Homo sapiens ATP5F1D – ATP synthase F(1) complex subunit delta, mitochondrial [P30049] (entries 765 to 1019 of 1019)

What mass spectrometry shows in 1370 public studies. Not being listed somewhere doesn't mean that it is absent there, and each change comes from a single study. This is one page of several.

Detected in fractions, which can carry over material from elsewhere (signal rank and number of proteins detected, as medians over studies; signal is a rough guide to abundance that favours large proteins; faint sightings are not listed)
• MDA-MB-231 cells, membranes — rank 14 of 4300 (1 study)
• HCT116 cells, mitochondria — rank 17 of 2700 (1 study)
• umbilical vein endothelial cells, mitochondria — rank 20 of 2900 (1 study)
• substantia nigra, neuromelanin granules — rank 17 of 1800 (1 study)
• U2OS cells, mitochondria-enriched membranes — rank 26 of 3900 (1 study)
• HAP1 cells, mitochondria — rank 29 of 2700 (1 study)
• fibroblasts, mitochondria-enriched membranes — rank 43 of 3100 (1 study)
• K562 cells, mitochondria insoluble fraction — rank 42 of 2700 (1 study)
• induced pluripotent stem cells, mitochondria-enriched membranes — rank 57 of 3300 (1 study)
• umbilical vein endothelial cells, mitochondria (Homo sapiens with Acinetobacter baumannii) — rank 55 of 2600 (1 study)
• HEK293T cells, mitochondria — rank 60 of 2800 (3 studies, 38 to 90)
• activated naive B cells, membranes — rank 26 of 290 (1 study)
• hippocampus, RIPA buffer extract — rank 110 of 4200 (1 study)
• brain, extracellular matrix — rank 65 of 1200 (1 study)
• U2OS cells, mitochondrial membranes — rank 110 of 3600 (1 study)
• IMR-5 cells, plasma membrane — rank 140 of 4500 (1 study)
• stomach, ultrafiltrate fraction (<10 kDa) — rank 49 of 410 (1 study)
• HEK293F cells, microsomes — rank 150 of 3500 (1 study)
• HEK293 cells, mitochondria — rank 140 of 2900 (7 studies, 35 to 470)
• neuroblastoma xenograft, plasma membrane — rank 200 of 4300 (1 study)
• K562 cells, mitochondria soluble fraction — rank 160 of 2200 (1 study)
• endothelial cell-pericyte junctions, cell-cell junctions — rank 96 of 630 (1 study)
• MCF7 cells, nucleus — rank 120 of 980 (1 study)
• BLaER1 cells, chromatin — rank 280 of 4800 (1 study)
• SH-SY5Y cells, extracellular neuromelanin-like granules — rank 180 of 1900 (1 study)
• HCT116 cells, membranes — rank 270 of 3800 (1 study)
• NLF cells, plasma membrane — rank 290 of 4300 (1 study)
• substantia nigra, synaptosomes — rank 150 of 1100 (1 study)
• 16HBE14o- cells, microvesicles — rank 290 of 3800 (1 study)
• glioblastoma cells, mitochondria-associated membranes — rank 430 of 7500 (1 study)
• skeletal muscle, mitochondria-enriched fraction — rank 160 of 1100 (1 study)
• activated naive B cells, organelles — rank 120 of 470 (1 study)
• liver, RIPA-soluble fraction — rank 250 of 2200 (1 study)
• MCF7 cells, membrane and organelle fraction — rank 230 of 1800 (1 study)
• SH-SY5Y cells, plasma membrane — rank 370 of 4600 (1 study)
• retina, RIPA buffer extract — rank 370 of 4600 (1 study)
• Kelly cells, plasma membrane — rank 320 of 3400 (1 study)
• DOK cells, migrasomes — rank 280 of 2300 (1 study)
• SK-N-AS cells, plasma membrane — rank 400 of 4400 (1 study)
• brain white matter, myelin — rank 420 of 4600 (1 study)
• SK-N-BE(2)-C cells, plasma membrane — rank 440 of 4900 (1 study)
• iPSC-derived cardiac fibroblast matrix, decellularized extracellular matrix — rank 490 of 5700 (1 study)
• liver, RIPA-insoluble fraction — rank 260 of 1600 (1 study)
• kidney tubulointerstitium, cellular fraction — rank 300 of 2000 (1 study)
• retina, lysis buffer extract — rank 450 of 4400 (1 study)
• dermal fibroblasts, extracellular matrix — rank 260 of 1400 (1 study)
• HEK293F cells, sucrose cushion pellet — rank 330 of 2000 (1 study)
• apoptotic bodies, extracellular vesicles — rank 360 of 2200 (1 study)
• glomerulus, cellular fraction — rank 370 of 2300 (1 study)
• NCCIT cells, membranes — rank 450 of 3400 (1 study)
• HepG2 cells, mitochondria — rank 320 of 1700 (1 study)
• BEAS-2B cells, cytoplasm — rank 500 of 3800 (1 study)
• U2OS cells, mitochondria — rank 380 of 2100 (1 study)
• HEK293 cells, exported nanoparticle-condensate complexes — rank 410 of 2500 (1 study)
• HEK293 cells, nucleoplasm — rank 530 of 3700 (2 studies, 200 to 860)
• SH-SY5Y cells, mitochondria — rank 490 of 3000 (1 study)
• middle frontal gyrus, membranes — rank 390 of 1700 (1 study)
• angular gyrus, Sarkosyl-soluble fraction — rank 610 of 4000 (1 study)
• fetal cortex cerebroids, soluble ECM fraction — rank 510 of 2800 (1 study)
• engineered vascular tissue, soluble extract — rank 880 of 8100 (1 study)
• Caco-2 cells, membranes — rank 500 of 2600 (1 study)
• HL-60 cells, nucleus — rank 420 of 1900 (1 study)
• engineered vascular tissue, ECM-enriched extract (guanidine) — rank 870 of 7800 (1 study)
• HEK293T cells, lysosomes — rank 520 of 2700 (1 study)
• fibroblasts, mitochondria — rank 490 of 2300 (1 study)
• NGP cells, plasma membrane — rank 760 of 5500 (1 study)
• pancreatic cancer cell lines, nucleus — rank 550 of 2800 (1 study)
• HEK293 cells, soluble fraction — rank 680 of 4300 (1 study)
• AMO-1 cells, cell surface — rank 620 of 3400 (1 study)
• IMR-90 cells, soluble fraction — rank 890 of 7100 (1 study)
• MCF-7 cells, extracellular vesicles — rank 510 of 2100 (1 study)
• colorectal cancer organoids, culture medium — rank 680 of 3700 (1 study)
• HD-MB03 cells, nucleus — rank 530 of 2200 (1 study)
• U2OS cells, microtubule-enriched residue — rank 610 of 2800 (1 study)
• Jurkat cells, nucleus — rank 500 of 1900 (1 study)
• HEK293 cells, polysome fractions 9-10 — rank 620 of 2900 (1 study)
• THP-1 macrophages, lipid droplets — rank 460 of 1600 (1 study)
• HCT116 cells, nucleus — rank 710 of 3500 (3 studies, 660 to 1400)
• spinal cord, synaptoneurosomes — rank 900 of 5500 (1 study)
• hippocampus, lysis buffer extract — rank 800 of 4300 (1 study)
• HAP1 cells, nucleus — rank 600 of 2400 (1 study)
• MIA PaCa-2 cells, membranes — rank 650 of 2300 (1 study)
• NBL-S cells, plasma membrane — rank 960 of 4800 (1 study)
• K562 cells, mitochondria — rank 780 of 3100 (1 study)
• iPSC-derived motor neurons, synaptosomes — rank 820 of 3300 (1 study)
• angular gyrus, sarkosyl-insoluble fraction — rank 1300 of 7500 (1 study)
• KE-37 cells, centrosomes — rank 820 of 3000 (1 study)
• vascular smooth muscle cells, extracellular vesicles — rank 940 of 3900 (1 study)
• U2OS cells, nucleus — rank 910 of 3100 (1 study)
• MDA-MB-231 cells, cytosol — rank 1100 of 4200 (1 study)
• IMR-90 cells, insoluble fraction — rank 1500 of 7300 (1 study)
• foreskin fibroblasts, cytoplasm — rank 1400 of 5900 (1 study)
• liver, microsomes — rank 1100 of 3800 (1 study)
• kidney organoids, cellular fraction — rank 1200 of 4100 (1 study)
• HEK293F cells, cytoplasm — rank 1600 of 5700 (1 study)

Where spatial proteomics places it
• mitochondrion — U2OS cells, Flp-In 293 cells, MRC-5 cells, fibroblasts, HFFF2 cells, liver, HEK293 cells, SGBS adipocytes, THP-1 cells, iNeurons, iPSC-CMs, CFBE41o- cells, A549 cells

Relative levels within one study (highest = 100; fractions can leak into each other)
• haematopoietic and lymphoid cancer cell lines 100, prostate cancer cell lines 74, autonomic ganglia cancer cell lines 64, pancreas cancer cell lines 59, down to thyroid cancer cells 31
• fractions of HEK293 cells: plasma membrane 100, crude membranes 53, whole 32, cytosol 1
• hepatocytes 100, hepatic stellate cells 12, Kupffer cells 11, liver sinusoidal endothelial cells 3
• HL-60 cells 100, SIG-M5 cells 76, OCI-AML5 cells 74, Kasumi-1 cells 69, down to SET-2 cells 24
• SK-MEL-1 cells 100, RPMI-7951 cells 81, A375 cells 60, SH-4 cells 59, down to SK-MEL-3 cells 50
• TT cells 100, KYSE-270 cells 50, SU.86.86 cells 34, COR-L24 cells 28
• spinal cord 100, cerebral cortex 58, medial ganglionic eminence 58, cerebellar white matter 47, down to lateral ganglionic eminence 35
• skull 100, vertebra 62, pelvis 35
• SNU-387 cells 100, Hep3B cells 82, Huh7 cells 65, HLE cells 61, down to HuH-6 cells 17
• SW1990 cells 100, MIA PaCa-2 cells 84, HPAC cells 66, AsPC-1 cells 56, down to Panc 10.05 cells 42
• LNCaP cells 100, RKO cells 67, U2OS cells 63, Jurkat cells 58, down to HEK293 cells 16
• SNU-387 cells 100, PH5CH-LTm cells 98, PH5CM-LTb1 cells 92, Hep3B cells 81, down to Huh-6 cells 17
• OVSAHO cells 100, SK-OV-3 cells 81, A2780 cells 72, IGROV1 cells 66, down to ES-2 cells 47
• MCF10A cells 100, BT-549 cells 30, MDA-MB-231 cells 21
• fractions of HEK293T cells: whole 100, microsomes 30, REEP5-positive ER membrane vesicles 13
• fractions of HEK293T cells: whole 100, SEC61b-positive ER membrane vesicles 43, microsomes 27
• fractions of MDA-MB-231 cells: motile vesicles 100, blebbisomes 57, large extracellular vesicles 11, small extracellular vesicles 1

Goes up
• interferon alpha (500 U/mL, 16 h) vs untreated, in eGFP-expressing cells [human A549 cells with doxycycline-induced expression of a V5-tagged protein]: 1.5× (n=3)
• doxycycline-induced EWSR1-FLI1 knockdown vs untreated [human A673 Ewing sarcoma cells with doxycycline-inducible EWSR1-FLI1 shRNA]: 2.2× (n=3)
• 24 h after induction vs uninduced, both DMSO vehicle [chromatin fraction of human BLaER1 cells]: 1.9× (n=3)
• ARDS vs healthy control [sorted CD14++CD16- classical blood monocytes of adults]: 1.9× (n=4)
• TWS119 (7 µmol/L) vs DMSO [chronically stimulated human primary CD8+ T cells expanded in culture]: 1.8× (n=3)
• cortical organoids (IDMA medium) vs undifferentiated iPSCs [10-week cortical organoids differentiated from human induced pluripotent stem cells vs human induced pluripotent stem cells (UCLiOO017-A-1 line)]: quantified only in IDMA organoid (n=3)
• cortical organoids (BrainPhys medium) vs undifferentiated iPSCs [10-week cortical organoids differentiated from human induced pluripotent stem cells vs human induced pluripotent stem cells (UCLiOO017-A-1 line)]: quantified only in BrainPhys organoid (n=3)
• 60 days of differentiation vs undifferentiated stem cells [human neocortex-derived neuroepithelial stem cell cultures]: 2.1× (n=3)
• 90 days of differentiation vs undifferentiated stem cells [human neocortex-derived neuroepithelial stem cell cultures]: 2× (n=3)
• 120 days of differentiation vs undifferentiated stem cells [human neocortex-derived neuroepithelial stem cell cultures]: 3.2× (n=2)
• replicative senescent vs proliferative, both ATP-supplemented [NP-40-insoluble fraction of human IMR90 lung fibroblasts]: 2.2× (n=4)
• Inflachromene (5 days) vs untreated [proliferative early-passage human IMR90 lung fibroblasts]: 2.3× (n=3)
• induced hepatocytes vs iPSCs, both control [induced hepatocytes differentiated from human iPSCs in culture vs human induced pluripotent stem cells]: 4.4× (n=5)
• day 8 vs day 0 of neuronal differentiation [H9 human embryonic stem cells differentiating into induced neurons by NGN2 induction]: 1.6× (n=2)
• day 10 vs day 0 of neuronal differentiation [H9 human embryonic stem cells differentiating into induced neurons by NGN2 induction]: 1.6× (n=2)
• day 12 vs day 0 of neuronal differentiation [H9 human embryonic stem cells differentiating into induced neurons by NGN2 induction]: 1.4× (n=2)
• 9 days of differentiation vs undifferentiated iPSCs [human iPSC-derived NGN2-induced glial-free excitatory neurons (igNeurons) differentiated from iPSCs]: 1.8× (n=3)
• day 40 neurons vs undifferentiated iPSCs [human iPSC-derived NGN2-induced glial-free excitatory neurons (igNeurons) differentiated from iPSCs]: 3.7× (n=3)
• day 7 of neuronal induction vs undifferentiated iPSCs [human iPSC-derived cells carrying doxycycline-inducible NGN2, cultured feeder-free]: 2.3× (n=3)
• day 14 of neuronal induction vs undifferentiated iPSCs [human iPSC-derived cells carrying doxycycline-inducible NGN2, cultured feeder-free]: 1.7× (n=3)
• day 60 vs day 5 of maturation, wild type [human iPSC-derived cardiomyocytes]: 7.9× (n=3)
• day 60 vs day 5 of maturation, cTnC D65A mutant [human iPSC-derived cardiomyocytes]: 5.9× (n=3)
• day 21 of neuronal differentiation vs undifferentiated iPSCs [human KOLF2.1J iPSCs differentiated into neurons in culture]: 1.7× (n=5)
• day 3 vs day 0 of doxycycline-induced NGN3 differentiation [human NGN3-inducible iPSC-derived neurons (NGN3m line) differentiated in culture]: 3.4× (n=3)
• day 5 vs day 0 of doxycycline-induced NGN3 differentiation [human NGN3-inducible iPSC-derived neurons (NGN3m line) differentiated in culture]: 4.4× (n=3)
• day 13 of differentiation vs day 0 iPSCs [human Ff-I01 iPSCs differentiated into hepatocyte-like cells in 2D culture]: 1.8× (n=3)
• day 17 of differentiation vs day 0 iPSCs [human Ff-I01 iPSCs differentiated into hepatocyte-like cells in 2D culture]: 2.8× (n=2)
• day 21 of differentiation vs day 0 iPSCs [human Ff-I01 iPSCs differentiated into hepatocyte-like cells in 2D culture]: 1.9× (n=3)
• erdafitinib-resistant vs parental [human JMSU1 bladder cancer cells]: 1.9× (n=3)
• hypoxia (1% O2, 48 h) then 5-day normoxic recovery vs normoxia at day 25 [iPSC-derived kidney organoids at day 25 of differentiation]: 1.5× (n=4)
• differentiation day 2 (48 h) vs proliferating myoblasts (day -1) [immortalized human KM155C25 skeletal muscle satellite cells]: 1.3× (n=3)
• differentiation day 3 (72 h) vs proliferating myoblasts (day -1) [immortalized human KM155C25 skeletal muscle satellite cells]: 1.4× (n=3)
• differentiation day 4 (96 h) vs proliferating myoblasts (day -1) [immortalized human KM155C25 skeletal muscle satellite cells]: 1.5× (n=3)
• hepatocellular carcinoma vs intrahepatic cholangiocarcinoma on normal liver [fresh-frozen tumour tissue from patients with liver or bile duct cancers]: 2.4× (n=6)
• LNCaP prostate cancer cells vs benign RWPE-1 cells, both in MEM [human LNCaP prostate cancer cells vs human RWPE-1 benign prostate epithelial cells]: 1.8× (n=3)
• compound T (48 h) vs DMSO [human LNCaP cells]: 1.6× (n=3)
• tamoxifen-resistant (TAMR) vs parental, both serum-starved and unstimulated [human MCF7 breast cancer cells]: 1.9× (n=3)
• formalin-fixed paraffin-embedded vs fresh frozen preservation [WHO grade I meningioma tumour tissue from patients]: 3× (n=8)
• E14 (1 µM, 18 h) vs DMSO [human MM.1S multiple myeloma cells]: 2.6× (n=4)
• IGF1 supplementation vs none, day 5 of differentiation [primary human myotubes differentiated in culture from skeletal muscle myoblasts in serum-free medium]: 1.7× (n=4)
• day 120 vs day 40 in hSYN1::dTomato+ neurons [hSYN1::dTomato-positive cells FACS-sorted from telencephalic organoids grown from human H9 dual reporter stem cells]: 1.4× (n=3)
• RMC-7977 (168 h) vs DMSO [human PANC-1 pancreatic cancer cells]: 1.5× (n=3)
• 5 uM brequinar (24 h) vs DMSO [human PaTu-8988T pancreatic cancer cells]: 1.3× (n=3)
• doxycycline-induced EWSR1-FLI1 knockdown vs untreated [human POE Ewing sarcoma cells with doxycycline-inducible EWSR1-FLI1 shRNA]: 2.1× (n=3)
• olaparib plus abiraterone vs olaparib alone (24 h) [patient-derived organoids from metastatic prostate cancer (line B110L)]: 1.6× (n=2)
• 10 µM TBBPS vs DMSO (8 days) [in vitro differentiated human SGBS adipocytes]: 1.7× (n=4)
• long-term endurance training vs untrained, in men [vastus lateralis skeletal muscle of adult men]: 1.4× (n=9)
• long-term endurance training vs untrained, in women [vastus lateralis skeletal muscle of adult women]: 1.4× (n=8)
• VZV infection (22 h) vs uninfected [human SK-N-BE2 neuroblastoma cells]: 9.5× (n=4)
• VZV infection (30 h) vs uninfected [human SK-N-BE2 neuroblastoma cells]: 9.1× (n=4)
• Semliki Forest virus infection vs mock [human THP-1 cells]: 1.7× (n=4)
• MVA infection (12 h) vs mock-infected (12 h) [PMA-differentiated human THP-1 macrophages]: 1.3× (n=2)
• PMA-differentiated M0 macrophages vs undifferentiated THP-1 monocytes [PMA-differentiated human THP-1 macrophages vs human THP-1 cells]: 2.4× (n=3)
• stage T2-T3 grade 3 vs stage Ta grade 1 tumours [urothelial bladder cancer tissue from patients]: 1.9× (n=6)
• TA shRNA knockdown vs no knockdown, both with doxycycline for 9 days [human WaGa Merkel cell carcinoma cells]: 1.6× (n=3)

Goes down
• SARS-CoV-2 lineage B infection (24 h) vs uninfected control [human A549 cells expressing ACE2 and TMPRSS2]: 2.7× (n=4)
• prototypic OROV BeAn infection vs mock [brain organoids derived from human induced pluripotent stem cells]: 2.2× (n=3)
• novel reassortant OROV infection vs mock [brain organoids derived from human induced pluripotent stem cells]: 2× (n=3)
• triple-negative breast tumor vs matched adjacent non-tumor tissue [surgically resected breast tissue from patients with triple-negative breast cancer]: 2× (n=9)
• DZNep vs vehicle, mock-infected [primary normal human bronchial epithelial cells (NHBE) grown in culture]: 1.5× (n=6)
• BT-549 triple-negative breast cancer cells vs non-tumorigenic MCF-10A cells [human BT-549 breast cancer cells vs human MCF-10A breast epithelial cells]: 3.3× (n=9)
• colon tumour vs non-tumour mucosa [extracellular vesicles isolated from the interstitium of human colon tissue]: 2.5× (n=10)
• inflamed Crohn's disease vs non-IBD control [colon mucosa from surgical resections of humans]: 1.8× (n=8)
• colorectal adenocarcinoma vs matched benign colonic mucosa [colorectal adenocarcinoma tissue of colorectal cancer patients vs colonic mucosa of colorectal cancer patients]: 1.5× (n=15)
• Barth syndrome vs non-failing donors [left ventricular heart tissue of humans]: 2.4× (n=13)
• ATP5MG-tFT vs ILE-Deg-tFT expression [human HEK293 Flp-In T-REx cells]: 1.7× (n=4)
• MFN2 knockout vs wild type [human HEK293 cells]: 1.5× (n=5)
• ATP5F1B knockout vs wild type [human HEK293 cells]: 4.9× (n=3)
• ATPAF1, ATPAF2 and FMC1 triple knockout vs wild type [mitoplasts from human HEK293 cells]: 1.5× (n=2)
• additional ATPAF2 deletion vs no further deletion [mitoplasts from HEK293 cells lacking ATP synthase subunit c and OSCP]: 5× (n=2)
• MG132 vs DMSO in complete medium [human HEK293T cells]: 1.7× (n=4)
• MLN4924 vs DMSO in complete medium [human HEK293T cells]: 1.5× (n=4)
• MG132 vs DMSO in cysteine-free medium [human HEK293T cells]: 1.9× (n=4)
• HNF4A DNA-binding domain deletion vs wild type, at day 9 [hepatic progenitor cells (day 9 of differentiation) derived from human embryonic stem cells]: 2.4× (n=4)
• HNF4A SUMO consensus motif mutant (K365R, D367A) vs wild type, at day 9 [hepatic progenitor cells (day 9 of differentiation) derived from human embryonic stem cells]: 2.2× (n=4)
• HNF4A DNA-binding domain deletion vs wild type, at day 16 [immature hepatocytes (day 16 of differentiation) derived from human embryonic stem cells]: 2.6× (n=4)
• Ngn2-induced neurons (18 days) vs hiPSCs [human hiPSC-derived Ngn2-induced neurons vs human hiPSCs]: 2.3× (n=2)
• chronic BRAF-inhibitor resistant vs parental, both DMSO-treated [human K029A melanoma cells]: 2× (n=3)
• MYLIP knockdown vs non-targeting control [lysosomes isolated by Lyso-IP from human K562 CRISPRi cells (total lysosomal extract)]: 1.6× (n=3)
• diabetic kidney disease vs non-diseased kidney [formalin-fixed paraffin-embedded kidney explant tissue from humans]: 1.8× (n=5)
• day 34 vs day 22 of differentiation [kidney organoids differentiated from human induced pluripotent stem cells]: 1.7× (n=3)
• 100 nM CG-428 (2 h) vs DMSO [human KM-12 colorectal cancer cells]: 2.8× (n=3)
• 100 nM JWJ-378 (6 h) vs DMSO [human KM-12 colorectal cancer cells]: 3× (n=3)
• hepatocellular carcinoma tumor vs adjacent non-tumor tissue [liver tissue from patients with hepatocellular carcinoma]: 2× (n=124)
• lymphocyte-rich hepatocellular carcinoma vs adjacent normal tissue [formalin-fixed paraffin-embedded liver tissue from patients with hepatocellular carcinoma]: 2.1× (n=13)
• apalutamide-resistant vs parental [human LNCaP prostate cancer cells grown as 3D organoids in matrix]: 2× (n=4)
• CL1-5 cell line vs CL1-0 cell line [membrane proteins from human lung adenocarcinoma cell lines]: 2.1× (n=3)
• TGF-β1 (10 days) vs untreated [human MCF10A cells]: 1.3× (n=2)
• fixed for 24 h (1) vs fresh [single human MDA cells]: 1.6× (n=19)
• TR-57 (150 nM, 48 h) vs DMSO vehicle [human MDA-MB-231 triple-negative breast cancer cells]: 3× (n=11)
• MDA-MB-231 triple-negative breast cancer cells vs non-tumorigenic MCF-10A cells [human MDA-MB-231 breast cancer cells vs human MCF-10A breast epithelial cells]: 4.7× (n=9)
• 3D neurosphere culture vs 2D monolayer culture [iPSC-derived neural stem cells from human donors]: 1.6× (n=5)
• pancreatic ductal adenocarcinoma vs normal [formalin-fixed paraffin-embedded pancreas tissue from people]: 1.6× (n=9)
• 48 h after enzymatic dissociation vs undissociated monolayer [human induced pluripotent stem cell-derived retinal pigment epithelium monolayers]: 1.4× (n=3)
• salivary duct carcinoma vs non-tumoral tissue [FFPE salivary gland tissue from patients]: 3.2× (n=3)
• 2 days after wounding vs 1 day after wounding [full-thickness skin biopsies from leg wounds of healthy older adults]: 1.6× (n=14)
• 7 days after wounding vs 1 day after wounding [full-thickness skin biopsies from leg wounds of healthy older adults]: 1.6× (n=14)
• periprosthetic joint infection vs non-infectious arthroplasty failure [sonicate fluid from arthroplasty components removed at revision surgery from people]: 2.5× (n=24)
• primary ciliary dyskinesia vs cystic fibrosis before therapy [sputum of adults and adolescents]: 1.6× (n=29)

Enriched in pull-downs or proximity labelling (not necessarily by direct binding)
• HA-SARS-CoV-2 NSP6 pull-down vs control pull-down [anti-HA pull-downs from human A549 cells expressing HA-tagged viral proteins]: 28× (n=4)
• V5-FFAR2 pull-down vs V5-EGFP pull-down, both after IFNα [anti-V5 pull-downs from human A549 cells expressing doxycycline-induced V5-tagged proteins]: quantified only in FFAR2 IFN (n=3)
• TMEM126A-Flag pull-down vs wild-type control, digitonin [anti-FLAG pull-downs from human cultured cells]: 2.7× (n=3)
• STG-p62 pull-down vs p62 knockout pull-down [GFP-Trap pull-downs from the membranous fraction of human Hap1 cells]: 2.1× (n=3)
• GFP-METTL9 pull-down vs GFP alone [GFP-Trap pull-downs from human HEK-293 T-REx Flp-In cells]: 17× (n=3)
• MTS-APEX2 labelling pull-down vs negative control [streptavidin pull-downs of biotin-labelled proteins from human HEK293 cells expressing mitochondrial matrix-targeted APEX2]: quantified only in MTS-APEX2 (n=3)
• Drp1 nanotrap D7 pull-down vs GFP-Trap control [anti-Drp1 nanotrap and GFP-Trap pull-downs from soluble lysates of human HEK293 cells]: 2.2× (n=3)
• hydroxylamine-treated (S-palmitoylated protein enrichment) vs no hydroxylamine control [acyl-biotin exchange streptavidin pull-downs from human HEK293 cells]: quantified only in hydroxylamine (n=4)
• FAM134C homodimer pull-down vs Venus fragments alone [anti-GFP pull-downs from human HEK293T cells transiently expressing split-Venus fragments]: 2.8× (n=3)
• FAM134B BiCAP pull-down vs control vector pull-down [anti-GFP BiCAP pull-downs from human HEK293T cells co-expressing V1 and V2 constructs]: 2.3× (n=3)
• FAM134B BiCAP pull-down vs control vector pull-down, both with Torin 1 [anti-GFP BiCAP pull-downs from human HEK293T cells co-expressing V1 and V2 constructs]: 2.4× (n=3)
• LCA5 pull-down vs RAF1 control pull-down, in TTC30A/B double knockout cells [Strep/FLAG-tag pull-downs from human HEK293T cells]: 2.7× (n=4)
• NS1 T585E-GFP pull-down vs GFP alone [anti-GFP pull-downs from human Hep3B hepatocellular carcinoma cells]: 9.8× (n=4)
• mEGFP-SEC22B pull-down vs mEGFP alone pull-down [GFP-Trap pull-downs from lentivirally transduced human HUVECs]: quantified only in SEC22B-GFP (n=3)
• NDP52 IP vs control IP, both irradiated [human Group 3 medulloblastoma cells]: 2.1× (n=3)
• GFP-FAM134B pull-down vs GFP alone [anti-GFP pull-downs from human U2OS cells]: 4× (n=3)

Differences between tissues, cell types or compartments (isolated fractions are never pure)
• density fraction 7 (mitochondria-enriched EVs) vs fraction 4 (endo-lysosomal-enriched EVs) [extracellular vesicles isolated by density gradient from postmortem brain tissue of individuals with Alzheimer's disease]: 6.1× higher (n=8)
• density fraction 8 vs fraction 1 [extracellular vesicles isolated by density gradient from postmortem brain tissue of individuals with Alzheimer's disease]: 5.7× higher (n=5)
• immune-enriched vs tumor-enriched cellular neighborhood [archival FFPE triple-negative breast cancer tissue, laser-microdissected cellular neighborhoods]: 1.7× lower (n=4)
• membrane/organelle fraction vs cytosol, resting cells [Homo sapiens CD4+ T cells]: 4.3× higher (n=3)
• CD8+ T cells vs B cells [Homo sapiens]: 1.7× lower (n=4)
• artery vs adjacent parenchyma, non-demented control [Homo sapiens]: 1.9× lower (n=4)
• isolated cerebral vessels vs bulk cortical tissue [cortical brain tissue of healthy adult humans]: 3× lower (n=4)
• nucleus vs cytoplasm in mock-infected cells [Homo sapiens cultured cells]: 3.3× lower (n=4)
• cultured fibroblasts vs cultured keratinocytes [Homo sapiens]: 3.3× lower (n=5)
• nuclear vs cytoplasmic fraction, mock-infected [Homo sapiens foreskin fibroblasts]: 4.5× lower (n=3)
• microsomes vs cell lysate [human HEK293T cells expressing cleavable epitope-tagged REEP5]: 3.4× lower (n=3)
• microsomes vs cell lysate [human HEK293T cells expressing cleavable epitope-tagged SEC61b]: 3.6× lower (n=3)
• hepatic stellate cells vs hepatocytes [Homo sapiens]: 7.7× lower (n=3)
• HepG2 cells vs PH5CH hepatocytes [Homo sapiens]: 2.4× lower (n=3)
• HT-29 cells vs iPSCs [Homo sapiens]: 1.3× lower (n=3)
• 30,000 g pellet vs 10,000 g pellet [extracellular vesicles from conditioned medium of human Jurkat cells]: 3.2× lower (n=3)
• 100,000 g pellet vs 10,000 g pellet [extracellular vesicles from conditioned medium of human Jurkat cells]: 8.6× lower (n=3)
• KURAMOCHI vs OVSAHO cells [Homo sapiens]: 1.6× lower (n=6)
• CD44-negative GLAST-negative oligodendrocyte-like cells vs CD44-positive GLAST-positive astrocyte-like cells [sorted cells of the IDH1-mutant astrocytoma-derived line LGG275 after growth factor withdrawal]: 1.6× lower (n=3)
• liver sinusoidal endothelial cells vs hepatocytes [Homo sapiens]: 32× lower (n=3)
• MoVes vs small EVs [extracellular vesicles from human MDA-MB-231 breast cancer cells]: 430× higher (n=3)
• monocytes vs CD8+ T cells [Homo sapiens]: 1.7× higher (n=4)
• hSYN1::dTomato+ neurons vs SOX2::EGFP+ progenitors at day 40 [Homo sapiens]: 1.6× lower (n=3)
• hSYN1::dTomato+ neurons vs SOX2::EGFP+ progenitors at day 90 [Homo sapiens]: 1.7× higher (n=3)
• hSYN1::dTomato+ neurons vs SOX2::EGFP+ progenitors at day 120 [Homo sapiens]: 1.4× higher (n=3)
• skull vs pelvis [Homo sapiens]: 2.5× higher (n=15)
• whole adipose tissue vs stromal vascular fraction [Homo sapiens]: 1.5× higher (n=7)